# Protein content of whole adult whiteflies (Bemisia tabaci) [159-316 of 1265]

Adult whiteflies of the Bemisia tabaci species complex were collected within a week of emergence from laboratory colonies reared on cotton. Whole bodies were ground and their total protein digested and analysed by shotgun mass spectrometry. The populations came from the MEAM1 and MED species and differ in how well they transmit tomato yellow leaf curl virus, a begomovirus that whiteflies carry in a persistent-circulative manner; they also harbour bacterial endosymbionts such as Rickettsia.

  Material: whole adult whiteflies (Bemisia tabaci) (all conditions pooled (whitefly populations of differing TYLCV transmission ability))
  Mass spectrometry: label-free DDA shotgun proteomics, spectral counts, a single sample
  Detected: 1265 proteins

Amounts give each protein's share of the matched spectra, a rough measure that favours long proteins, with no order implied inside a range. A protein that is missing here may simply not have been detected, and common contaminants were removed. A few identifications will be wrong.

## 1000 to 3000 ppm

| gene | protein |
| --- | --- |
| A0A7S5HG72 | GTP cyclohydrolase 1 |
| A0A7S5HGA9 | SP33.23 |
| A0A8K1P6M2 | Chitinase-like protein |
| ACCase | Acetyl-CoA-carboxylase |
| BEMITA_LOCUS10211 | Histone H4 |
| BEMITA_LOCUS10538 | dihydropyrimidinase |
| BEMITA_LOCUS10626 | Uncharacterized protein |
| BEMITA_LOCUS10996 | NADH dehydrogenase [ubiquinone] iron-sulfur protein 5 |
| BEMITA_LOCUS11273 | Superoxide dismutase |
| BEMITA_LOCUS11563 | Stress-induced-phosphoprotein 1 |
| BEMITA_LOCUS11652 | Eukaryotic initiation factor 4A |
| BEMITA_LOCUS11758 | Pseudouridine-5'-phosphatase |
| BEMITA_LOCUS11841 | Cytochrome c oxidase subunit 5A, mitochondrial |
| BEMITA_LOCUS12001 | Small ribosomal subunit protein eS1 |
| BEMITA_LOCUS12030 | Proteasome subunit alpha type |
| BEMITA_LOCUS12221 | Mitochondrial import inner membrane translocase subunit TIM44 |
| BEMITA_LOCUS12405 | Uncharacterized protein |
| BEMITA_LOCUS12473 | Obg-like ATPase 1 |
| BEMITA_LOCUS12668 | NADP-dependent oxidoreductase domain-containing protein |
| BEMITA_LOCUS12889 | Serine hydroxymethyltransferase |
| BEMITA_LOCUS12955 | Uncharacterized protein |
| BEMITA_LOCUS13451 | Uncharacterized protein |
| BEMITA_LOCUS13471 | Cytosol aminopeptidase |
| BEMITA_LOCUS14144 | Acetyl-CoA hydrolase |
| BEMITA_LOCUS1624 | NADH dehydrogenase [ubiquinone] flavoprotein 1, mitochondrial |
| BEMITA_LOCUS167 | Electron transfer flavoprotein-ubiquinone oxidoreductase |
| BEMITA_LOCUS2335 | NADH dehydrogenase [ubiquinone] iron-sulfur protein 3, mitochondrial |
| BEMITA_LOCUS2594 | Papilin |
| BEMITA_LOCUS2601 | T-complex protein 1 subunit beta |
| BEMITA_LOCUS2894 | Uncharacterized protein |
| BEMITA_LOCUS2896 | Flightin |
| BEMITA_LOCUS2907 | ATP synthase subunit gamma |
| BEMITA_LOCUS2985 | NADH dehydrogenase [ubiquinone] iron-sulfur protein 4, mitochondrial |
| BEMITA_LOCUS3501 | Transgelin |
| BEMITA_LOCUS3515 | V-type proton ATPase subunit E |
| BEMITA_LOCUS3574 | Galactokinase |
| BEMITA_LOCUS3583 | Ig-like domain-containing protein |
| BEMITA_LOCUS3657 | Mesencephalic astrocyte-derived neurotrophic factor homolog |
| BEMITA_LOCUS3698 | Uncharacterized protein |
| BEMITA_LOCUS3988 | Elongation factor 1-beta |
| BEMITA_LOCUS4059 | Cytochrome b-c1 complex subunit 7 |
| BEMITA_LOCUS4195 | Cuticle protein |
| BEMITA_LOCUS4238 | RRM domain-containing protein |
| BEMITA_LOCUS4304 | Sterol carrier protein 2 |
| BEMITA_LOCUS4728 | CSD domain-containing protein |
| BEMITA_LOCUS5035 | Cytochrome c domain-containing protein |
| BEMITA_LOCUS5093 | thioredoxin-dependent peroxiredoxin |
| BEMITA_LOCUS5271 | Hypoxia up-regulated protein 1 |
| BEMITA_LOCUS5308 | Transaldolase |
| BEMITA_LOCUS5419 | Laminin subunit gamma-2 |
| BEMITA_LOCUS5676 | 26S proteasome regulatory subunit 6B |
| BEMITA_LOCUS5822 | Alpha-1,4 glucan phosphorylase |
| BEMITA_LOCUS5933 | Heat shock protein 70 |
| BEMITA_LOCUS6289 | Uncharacterized protein |
| BEMITA_LOCUS6367 | Uncharacterized protein |
| BEMITA_LOCUS7098 | 14-3-3 protein epsilon |
| BEMITA_LOCUS7151 | Calmodulin |
| BEMITA_LOCUS7222 | Isocitrate dehydrogenase |
| BEMITA_LOCUS7303 | NADH dehydrogenase [ubiquinone] 1 beta subcomplex subunit 10 |
| BEMITA_LOCUS8118 | Glutathione peroxidase |
| BEMITA_LOCUS8187 | SHSP domain-containing protein |
| BEMITA_LOCUS8247 | Nucleolin-like protein |
| BEMITA_LOCUS9370 | Gelsolin-related protein |
| BEMITA_LOCUS9379 | ATP synthase subunit b |
| BEMITA_LOCUS9589 | 14-3-3 protein zeta |
| BEMITA_LOCUS9768 | Isocitrate dehydrogenase |
| BEMITA_LOCUS985 | Cytochrome c1 |
| BtANTI1 | ADP/ATP translocase |
| Fer1 | Ferritin |
| Fer2 | Ferritin |
| tlp | Thioredoxin-like protein |

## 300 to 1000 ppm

| gene | protein name |
| --- | --- |
| A0A1L4AAU8 | Peptidyl-prolyl cis-trans isomerase |
| A0A7S5HGI6 | 1-Cys peroxiredoxin |
| BEMITA_LOCUS10321 | Chemosensory protein |
| BEMITA_LOCUS10393 | Uncharacterized protein |
| BEMITA_LOCUS10480 | Thioredoxin domain-containing protein |
| BEMITA_LOCUS10551 | Proteasome subunit alpha type |
| BEMITA_LOCUS10975 | Uncharacterized protein |
| BEMITA_LOCUS11087 | 11S globulin seed storage protein 2-like protein |
| BEMITA_LOCUS11336 | Ribosomal protein L3 |
| BEMITA_LOCUS1153 | Uncharacterized protein |
| BEMITA_LOCUS11541 | Adenylate kinase |
| BEMITA_LOCUS11812 | Translationally-controlled tumor protein homolog |
| BEMITA_LOCUS11961 | NADP-dependent oxidoreductase domain-containing protein |
| BEMITA_LOCUS12411 | UBA domain-containing protein |
| BEMITA_LOCUS12439 | K Homology domain-containing protein |
| BEMITA_LOCUS12530 | AAA+ ATPase domain-containing protein |
| BEMITA_LOCUS12832 | C-factor |
| BEMITA_LOCUS13138 | Large ribosomal subunit protein uL14 |
| BEMITA_LOCUS13167 | Myosin light chain alkali |
| BEMITA_LOCUS13219 | Ribosome-binding protein 1 |
| BEMITA_LOCUS13547 | 60S acidic ribosomal protein P0 |
| BEMITA_LOCUS13758 | C-1-tetrahydrofolate synthase, cytoplasmic |
| BEMITA_LOCUS14261 | EF-hand domain-containing protein |
| BEMITA_LOCUS14338 | Ig-like domain-containing protein |
| BEMITA_LOCUS1769 | Nucleoplasmin core domain-containing protein |
| BEMITA_LOCUS203 | Aldehyde dehydrogenase domain-containing protein |
| BEMITA_LOCUS2311 | 40S ribosomal protein S21 |
| BEMITA_LOCUS3021 | GrpE protein homolog |
| BEMITA_LOCUS3209 | Uncharacterized protein |
| BEMITA_LOCUS3482 | RRM domain-containing protein |
| BEMITA_LOCUS3597 | Uncharacterized protein |
| BEMITA_LOCUS3668 | Uncharacterized protein |
| BEMITA_LOCUS3825 | 28S ribosomal protein S22, mitochondrial |
| BEMITA_LOCUS3840 | Tropomyosin |
| BEMITA_LOCUS4013 | Elongation factor 1 beta central acidic region eukaryote domain-containing protein |
| BEMITA_LOCUS4124 | Cytochrome c oxidase subunit 5B, mitochondrial |
| BEMITA_LOCUS4125 | 40S ribosomal protein S7 |
| BEMITA_LOCUS4203 | Cuticular protein |
| BEMITA_LOCUS4207 | Cuticular protein |
| BEMITA_LOCUS4223 | Cuticle protein |
| BEMITA_LOCUS4250 | Cathepsin L |
| BEMITA_LOCUS429 | LIM zinc-binding domain-containing protein |
| BEMITA_LOCUS4338 | NAC-A/B domain-containing protein |
| BEMITA_LOCUS4368 | Ornithine aminotransferase |
| BEMITA_LOCUS4375 | 3-hydroxyisobutyryl-CoA hydrolase, mitochondrial |
| BEMITA_LOCUS4505 | RRM domain-containing protein |
| BEMITA_LOCUS4677 | EF-hand domain-containing protein |
| BEMITA_LOCUS4717 | 6-phosphogluconate dehydrogenase, decarboxylating |
| BEMITA_LOCUS4809 | Peptidase C1A papain C-terminal domain-containing protein |
| BEMITA_LOCUS4833 | Vinculin |
| BEMITA_LOCUS572 | Succinate dehydrogenase [ubiquinone] iron-sulfur subunit, mitochondrial |
| BEMITA_LOCUS6268 | Dynamin-type G domain-containing protein |
| BEMITA_LOCUS6294 | RNA helicase |
| BEMITA_LOCUS6348 | PDZ domain-containing protein |
| BEMITA_LOCUS636 | 40S ribosomal protein S15 |
| BEMITA_LOCUS640 | Saposin |
| BEMITA_LOCUS6613 | peptidylprolyl isomerase |
| BEMITA_LOCUS6623 | Ras GTPase-activating protein-binding protein 2 |
| BEMITA_LOCUS6647 | PDZ domain-containing protein |
| BEMITA_LOCUS6657 | Moesin/ezrin/radixin homolog 1 |
| BEMITA_LOCUS684 | Vitellogenin |
| BEMITA_LOCUS6877 | L-dopachrome isomerase |
| BEMITA_LOCUS688 | Endoplasmic reticulum resident protein 29 |
| BEMITA_LOCUS7033 | Large ribosomal subunit protein uL18 |
| BEMITA_LOCUS7038 | MICOS complex subunit MIC60 |
| BEMITA_LOCUS7115 | Aspartate aminotransferase |
| BEMITA_LOCUS7260 | Endophilin-A |
| BEMITA_LOCUS7304 | Peptidase M24 domain-containing protein |
| BEMITA_LOCUS7371 | 26S proteasome regulatory subunit 7 |
| BEMITA_LOCUS7537 | Microtubule-associated protein futsch |
| BEMITA_LOCUS7660 | Cuticle protein |
| BEMITA_LOCUS7924 | 4Fe-4S ferredoxin-type domain-containing protein |
| BEMITA_LOCUS8219 | Uncharacterized protein |
| BEMITA_LOCUS8450 | Hydroxysteroid dehydrogenase-like protein 2 |
| BEMITA_LOCUS8689 | phosphoglucomutase (alpha-D-glucose-1,6-bisphosphate-dependent) |
| BEMITA_LOCUS877 | Band 7 domain-containing protein |
| BEMITA_LOCUS8939 | Profilin |
| BEMITA_LOCUS9168 | RRM domain-containing protein |
| BEMITA_LOCUS9268 | Kinesin-like protein |
| BEMITA_LOCUS9311 | VOC domain-containing protein |
| BEMITA_LOCUS9366 | Peptidase A1 domain-containing protein |
| BEMITA_LOCUS9464 | DRBM domain-containing protein |
| BEMITA_LOCUS9605 | Thioredoxin domain-containing protein |
| BEMITA_LOCUS9618 | Moesin/ezrin/radixin homolog 1 |
| BEMITA_LOCUS9663 | Large ribosomal subunit protein mL64 |
| BEMITA_LOCUS9906 | 60S ribosomal protein L13 |
| SOD1 | Superoxide dismutase |